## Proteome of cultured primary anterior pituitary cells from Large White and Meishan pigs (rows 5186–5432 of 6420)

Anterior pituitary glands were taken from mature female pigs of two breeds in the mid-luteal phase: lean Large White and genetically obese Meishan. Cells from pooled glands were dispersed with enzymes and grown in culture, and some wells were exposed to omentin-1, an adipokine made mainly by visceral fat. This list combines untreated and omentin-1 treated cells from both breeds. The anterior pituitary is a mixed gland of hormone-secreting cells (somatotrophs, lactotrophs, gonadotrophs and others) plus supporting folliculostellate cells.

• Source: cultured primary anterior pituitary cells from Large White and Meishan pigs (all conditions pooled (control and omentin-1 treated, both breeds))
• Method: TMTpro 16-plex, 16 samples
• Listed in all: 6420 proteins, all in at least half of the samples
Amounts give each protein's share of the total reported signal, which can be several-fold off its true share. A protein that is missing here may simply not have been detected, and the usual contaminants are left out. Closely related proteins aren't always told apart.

SCOC (Short coiled-coil protein): 20 ppm; SYS1 (Protein SYS1 homolog): 20 ppm; PDGFRL (Platelet-derived growth factor receptor-like protein): 20 ppm; SLC30A1 (Solute carrier family 30 member 1): 20 ppm; INPP5K (Inositol polyphosphate-5-phosphatase K): 20 ppm; CASC3 (Protein CASC3): 20 ppm; NMNAT3 (Nicotinamide-nucleotide adenylyltransferase): 20 ppm; COG7 (Conserved oligomeric Golgi complex subunit 7): 20 ppm; PLEK2 (Pleckstrin-2): 20 ppm; TERF2IP (Telomeric repeat-binding factor 2-interacting protein 1): 20 ppm; NCAPH2 (Condensin-2 complex subunit H2): 20 ppm; SMAD3 (Mothers against decapentaplegic homolog 3): 20 ppm; NUP42 (Nucleoporin NUP42): 20 ppm; CORO2A (Coronin): 20 ppm; AFG2B (Spermatogenesis-associated protein 5-like protein 1 isoform 1): 20 ppm.
RFK (riboflavin kinase): 20 ppm; SENP3 (SUMO specific peptidase 3): 20 ppm; AMY2 (Pancreatic alpha-amylase): 20 ppm; VPS37A (VPS37A subunit of ESCRT-I): 20 ppm; FMOD (Fibromodulin): 20 ppm; OGN (Mimecan): 20 ppm; TRIT1 (tRNA dimethylallyltransferase): 20 ppm; MTERF1 (Mitochondrial transcription termination factor 1): 20 ppm; METTL15 (Methyltransferase like 15): 20 ppm; COX7A2 (Cytochrome c oxidase subunit 7A2, mitochondrial): 20 ppm; SRR (L-serine ammonia-lyase): 20 ppm; WRN (DNA helicase): 20 ppm; CNOT10 (CCR4-NOT transcription complex subunit 10): 20 ppm; CRBN (Protein cereblon): 20 ppm; PCSK1 (Neuroendocrine convertase 1): 20 ppm.
TMEM199 (Transmembrane protein 199): 20 ppm; DTX3L (E3 ubiquitin-protein ligase): 20 ppm; SCUBE3 (Signal peptide, CUB domain and EGF like domain containing 3): 20 ppm; TP53BP2 (Apoptosis-stimulating of p53 protein 2 isoform 1): 20 ppm; TCF25 (Uncharacterized protein): 20 ppm; CAPN6 (Calpain-6): 20 ppm; VIRMA (Protein virilizer homolog isoform X1): 20 ppm; PSMB10 (Proteasome subunit beta): 20 ppm; ARRB2 (Beta-arrestin-2): 20 ppm; CHTOP (C1orf77 protein): 20 ppm; STON1 (Stonin-1): 20 ppm; CKS2 (Cyclin-dependent kinases regulatory subunit): 20 ppm; DDA1 (DET1- and DDB1-associated protein 1): 20 ppm; STARD3 (StAR-related lipid transfer protein 3): 20 ppm; ITGB2 (Integrin beta-2): 20 ppm.
SERF2 (Small EDRK-rich factor-like N-terminal domain-containing protein): 20 ppm; PDSS1 (Decaprenyl diphosphate synthase subunit 1): 20 ppm; EMC8 (MPN domain-containing protein): 20 ppm; DOCK4 (Dedicator of cytokinesis 4): 20 ppm; PGM2L1 (Phosphoglucomutase 2 like 1): 20 ppm; ARID4A (AT-rich interaction domain 4A): 19 ppm; SEPHS2 (Selenide, water dikinase 2): 19 ppm; MRM1 (rRNA methyltransferase 1, mitochondrial): 19 ppm; GRPEL2 (GrpE protein homolog): 19 ppm; FASTKD3 (FAST kinase domains 3): 19 ppm; TMEM135 (Transmembrane protein 135): 19 ppm; SCG5 (Neuroendocrine protein 7B2): 19 ppm; RFFL (RING-type E3 ubiquitin transferase): 19 ppm; SRCAP (Snf2 related CREBBP activator protein): 19 ppm; KIF20B (Kinesin family member 20B): 19 ppm.
SMCR8 (SMCR8-C9orf72 complex subunit): 19 ppm; ZFR (Zinc finger RNA-binding protein): 19 ppm; C14H12orf43 (Protein CUSTOS): 19 ppm; CHCHD4 (Mitochondrial intermembrane space import and assembly protein 40 isoform 1): 19 ppm; PTPRE (Receptor-type tyrosine-protein phosphatase): 19 ppm; PPIL2 (RING-type E3 ubiquitin transferase): 19 ppm; SDF2L1 (Stromal cell derived factor 2 like 1): 19 ppm; ARL6IP6 (ADP ribosylation factor like GTPase 6 interacting protein 6): 19 ppm; SLC37A3 (Sugar phosphate exchanger 3): 19 ppm; FAM171A1 (Family with sequence similarity 171 member A1): 19 ppm; PRPF38B (Pre-mRNA-splicing factor 38B): 19 ppm; FOXK1 (Forkhead box K1): 19 ppm; RXRB (Retinoid X receptor beta): 19 ppm; CYTH1 (Cytohesin 1): 19 ppm; SHKBP1 (SH3KBP1 binding protein 1): 19 ppm.
ATAT1 (Alpha-tubulin N-acetyltransferase 1): 19 ppm; EPDR1 (Mammalian ependymin-related protein 1): 19 ppm; PPP1R16A (alanine transaminase): 19 ppm; AP1S2 (AP complex subunit sigma): 19 ppm; PAIP1 (Poly(A) binding protein interacting protein 1): 19 ppm; WDTC1 (WD and tetratricopeptide repeats 1): 19 ppm; RHOC (Ras homolog family member C): 19 ppm; BLOC1S6 (Biogenesis of lysosome-related organelles complex 1 subunit 6): 19 ppm; TTC5 (Tetratricopeptide repeat domain 5): 19 ppm; LOC110259328 (Phylloquinone omega-hydroxylase CYP4F2-like): 19 ppm; ZFYVE9 (Zinc finger FYVE domain-containing protein): 19 ppm; NXPE3 (NXPE family member 3 isoform 1): 19 ppm; POLA2 (DNA polymerase alpha subunit B): 19 ppm; ORC1 (Origin recognition complex subunit 1): 19 ppm; P15980 (SLA class II histocompatibility antigen, DQ haplotype C alpha chain): 19 ppm.
KLHL17 (Kelch like family member 17): 19 ppm; EEF1AKMT2 (EEF1A lysine methyltransferase 2): 19 ppm; C6H1orf122 (Chromosome 6 C1orf122 homolog): 19 ppm; PPM1F (Protein phosphatase, Mg2+/Mn2+ dependent 1F): 19 ppm; NUDT12 (NAD-capped RNA hydrolase NUDT12): 19 ppm; UBQLN2 (Ubiquilin 2): 19 ppm; IMPDH1 (Inosine-5-monophosphate dehydrogenase): 19 ppm; COMMD5 (COMM domain-containing protein 5): 19 ppm; MIDEAS (Mitotic deacetylase associated SANT domain protein): 19 ppm; OXLD1 (Oxidoreductase like domain containing 1): 19 ppm; GPX8 (Glutathione peroxidase): 19 ppm; NUDCD2 (NudC domain containing 2): 19 ppm; AMDHD2 (N-acetylglucosamine-6-phosphate deacetylase): 19 ppm; UBE2D2 (Ubiquitin-conjugating enzyme E2 D2): 19 ppm; TAPBPL (TAP binding protein like): 19 ppm.
AIDA (Axin interactor, dorsalization associated): 19 ppm; ZDHHC14 (Palmitoyltransferase): 18 ppm; EGLN1 (hypoxia-inducible factor-proline dioxygenase): 18 ppm; IQSEC1 (IQ motif and Sec7 domain ArfGEF 1): 18 ppm; UBE2F (UBC core domain-containing protein): 18 ppm; ARHGAP21 (Rho GTPase activating protein 21): 18 ppm; CAMK1 (Calcium/calmodulin dependent protein kinase I): 18 ppm; HS1BP3 (HCLS1 binding protein 3): 18 ppm; TMCC3 (Transmembrane and coiled-coil domain family 3): 18 ppm; CMTR1 (Cap-specific mRNA (nucleoside-2-O-)-methyltransferase 1): 18 ppm; HYAL2 (Hyaluronidase): 18 ppm; RFX1 (Regulatory factor X1): 18 ppm; CPNE8 (Copine-8): 18 ppm; FBXW11 (F-box and WD repeat domain containing 11): 18 ppm; SEC61A2 (Protein transport protein Sec61 subunit alpha isoform 2 isoform a): 18 ppm.
DNM3 (dynamin GTPase): 18 ppm; TM4SF1 (Transmembrane 4 L six family member 1): 18 ppm; CLUAP1 (Clusterin associated protein 1): 18 ppm; KATNA1 (Katanin p60 ATPase-containing subunit A1): 18 ppm; DIP2C (Disco interacting C): 18 ppm; ATRX (Transcriptional regulator ATRX): 18 ppm; PITX2 (Homeobox protein): 18 ppm; IFNAR1 (Interferon alpha/beta receptor 1): 18 ppm; MICAL3 (F-actin monooxygenase): 18 ppm; REXO5 (RNA exonuclease 5): 18 ppm; LOC110257938 (Phosphatidylinositol-specific phospholipase C X domain-containing protein): 18 ppm; BOLA2B (BolA-like protein 2): 18 ppm; CTU2 (Cytoplasmic tRNA 2-thiolation protein 2): 18 ppm; AIMP2 (Aminoacyl tRNA synthase complex-interacting multifunctional protein 2): 18 ppm; RHOT2 (Mitochondrial Rho GTPase 2): 18 ppm.
B3GALT4 (Hexosyltransferase): 18 ppm; TRIM32 (RING-type E3 ubiquitin transferase): 18 ppm; FADS6 (Fatty acid desaturase 6): 18 ppm; FLT1 (receptor protein-tyrosine kinase): 18 ppm; SHMT1 (Serine hydroxymethyltransferase): 18 ppm; CPZ (Carboxypeptidase Z): 18 ppm; BORCS5 (BLOC-1-related complex subunit 5): 18 ppm; Sox2 (SRY-box transcription factor 2): 18 ppm; LIMS1 (LIM zinc-binding domain-containing protein): 18 ppm; TM2D3 (TM2 domain-containing protein 3): 18 ppm; A0A8W4FGJ9 (QLQ domain-containing protein): 18 ppm; DDX51 (ATP-dependent RNA helicase): 18 ppm; NUMB (Protein numb homolog): 18 ppm; PAIP2 (Polyadenylate-binding protein-interacting protein 2): 18 ppm; ZNF622 (Zinc finger protein 622): 18 ppm.
CHST3 (Sulfotransferase): 18 ppm; TTC13 (Tetratricopeptide repeat domain 13): 18 ppm; NOC3L (Nucleolar complex protein 3 homolog): 18 ppm; PCDH17 (Protocadherin-17): 18 ppm; POLG (DNA polymerase subunit gamma-1): 18 ppm; GTF3C3 (General transcription factor 3C polypeptide 3 isoform 1): 18 ppm; GRB7 (Growth factor receptor bound protein 7): 18 ppm; KIFAP3 (Kinesin associated protein 3): 18 ppm; APOBEC1 (C->U-editing enzyme APOBEC-1): 18 ppm; FAM83B (Family with sequence similarity 83 member B): 18 ppm; HMGN4 (High mobility group nucleosomal binding domain 4): 18 ppm; CCDC102A (Coiled-coil domain-containing protein 102A): 18 ppm; FAS (Tumor necrosis factor receptor superfamily member 6): 18 ppm; SLC5A3 (Sodium/myo-inositol cotransporter): 18 ppm; MTCL2 (Suppressor of glucose, autophagy associated 1): 18 ppm.
TRUB2 (Mitochondrial mRNA pseudouridine synthase TRUB2 isoform 1): 18 ppm; ARAF (Serine/threonine-protein kinase A-Raf): 18 ppm; GLE1 (mRNA export factor GLE1): 18 ppm; BLOC1S3 (Biogenesis of lysosome-related organelles complex 1 subunit 3): 18 ppm; A2ML1 (Alpha-2-macroglobulin like 1): 18 ppm; INPP5B (phosphoinositide 5-phosphatase): 18 ppm; EXOSC3 (Ribosomal RNA-processing protein 40): 18 ppm; PPP1R13B (Protein phosphatase 1 regulatory subunit 13B): 18 ppm; SLC25A21 (Mitochondrial 2-oxodicarboxylate carrier): 18 ppm; ZHX3 (Zinc fingers and homeoboxes 3): 18 ppm; ETS1 (ETS proto-onco 1, transcription factor): 18 ppm; APC (APC regulator of WNT signaling pathway): 18 ppm; RABGAP1L (RAB GTPase activating protein 1 like): 17 ppm; PRKACB (cAMP-dependent protein kinase catalytic subunit beta): 17 ppm; COG3 (Conserved oligomeric Golgi complex subunit 3): 17 ppm.
SETD9 (SET domain containing 9): 17 ppm; TAF4 (TATA-box binding protein associated factor 4): 17 ppm; ABHD17A (Abhydrolase domain containing 17A, depalmitoylase): 17 ppm; TMEM177 (Transmembrane protein 177): 17 ppm; ADNP2 (ADNP homeobox 2): 17 ppm; OBI1 (ORC ubiquitin ligase 1): 17 ppm; BST2 (Bone marrow stromal cell antigen 2): 17 ppm; GGA2 (Golgi associated, gamma adaptin ear containing, ARF binding protein 2): 17 ppm; DOCK6 (Dedicator of cytokinesis 6): 17 ppm; TP53I11 (Tumor protein p53-inducible protein 11): 17 ppm; RSAD1 (Radical S-adenosyl methionine domain-containing protein): 17 ppm; LPCAT2 (Lysophosphatidylcholine acyltransferase 2): 17 ppm; CNOT11 (CCR4-NOT transcription complex subunit 11): 17 ppm; KHNYN (KH and NYN domain containing): 17 ppm; RABL6 (RAB, member RAS onco family like 6): 17 ppm.
URI1 (URI1 prefoldin like chaperone): 17 ppm; MED24 (Mediator of RNA polymerase II transcription subunit 24): 17 ppm; HAPLN4 (Hyaluronan and proteoglycan link protein 4): 17 ppm; TSC2 (TSC complex subunit 2): 17 ppm; HECTD3 (HECT domain E3 ubiquitin protein ligase 3): 17 ppm; ZFYVE19 (Zinc finger FYVE-type containing 19): 17 ppm; ATP10D (Phospholipid-transporting ATPase): 17 ppm; MAPK9 (Stress-activated protein kinase JNK): 17 ppm; ZNF883 (Zinc finger protein 883): 17 ppm; PTAR1 (Protein prenyltransferase alpha subunit repeat containing 1): 17 ppm; NSRP1 (Nuclear speckle splicing regulatory protein 1): 17 ppm; PRKD3 (Serine/threonine-protein kinase): 17 ppm; LXN (Latexin): 17 ppm; IFIT3 (Interferon induced protein with tetratricopeptide repeats 3): 17 ppm; SLC6A9 (Transporter): 17 ppm.
ATG4B (Cysteine protease): 17 ppm; UBR2 (E3 ubiquitin-protein ligase): 17 ppm; LOC100514282 (PrdX deacylase domain-containing protein 1): 17 ppm; PRMT7 (Protein arginine N-methyltransferase): 17 ppm; TXNDC15 (Thioredoxin domain containing 15): 17 ppm; TBCC (Tubulin folding cofactor C): 17 ppm; PLEKHA2 (Pleckstrin homology domain containing A2): 17 ppm; HAUS8 (HAUS augmin like complex subunit 8): 17 ppm; PDRG1 (p53 and DNA damage-regulated protein 1): 17 ppm; RNF25 (Ring finger protein 25): 17 ppm; IGFBP2 (Insulin-like growth factor-binding protein 2): 17 ppm; KCTD12 (Potassium channel tetramerization domain containing 12): 17 ppm; LOC100510917 (Glutathione S-transferase): 17 ppm; POLR2J (DNA-directed RNA polymerase II subunit RPB11-a): 17 ppm; PTPRN (Protein tyrosine phosphatase receptor type N): 17 ppm.
CDKN2C (Cyclin dependent kinase inhibitor 2C): 17 ppm; UQCC4 (Chromosome 3 C16orf91 homolog): 17 ppm; NUDT6 (Nucleoside diphosphate-linked moiety X motif 6): 17 ppm; COMMD4 (COMM domain containing 4): 17 ppm; INTS11 (Integrator complex subunit 11): 17 ppm; TGFB3 (Transforming growth factor beta-3 proprotein): 17 ppm; CCS (Copper chaperone for superoxide dismutase): 17 ppm; LSM7 (LSM7 homolog, U6 small nuclear RNA and mRNA degradation associated): 17 ppm; EMC9 (ER membrane protein complex subunit 9): 17 ppm; UBE2T (Ubiquitin conjugating enzyme E2 T): 17 ppm; UBE2G2 (E2 ubiquitin-conjugating enzyme): 17 ppm; HINT1 (Adenosine 5-monophosphoramidase HINT1): 17 ppm; TBL1X (F-box-like/WD repeat-containing protein TBL1X isoform a): 17 ppm; NAB1 (NGFI-A binding protein 1): 17 ppm; SNX11 (Sorting nexin 11): 17 ppm.
STARD3NL (Probably STARD3NL): 17 ppm; CTRL (Chymotrypsin like): 17 ppm; FAM98C (Family with sequence similarity 98 member C): 17 ppm; CCNYL1 (Cyclin Y like 1): 17 ppm; HIKESHI (Protein Hikeshi): 17 ppm; ESPL1 (separase): 17 ppm; HPD (4-hydroxyphenylpyruvate dioxygenase): 17 ppm.